Glycine max AIR carboxylase (LOC100787182)

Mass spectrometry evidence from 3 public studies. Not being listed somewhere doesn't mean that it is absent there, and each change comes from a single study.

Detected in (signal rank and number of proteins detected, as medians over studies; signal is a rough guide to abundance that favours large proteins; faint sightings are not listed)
seed: #1600 of 3500 (1 study)
root: #2900 of 5500 (1 study)
leaf: #4900 of 7200 (1 study)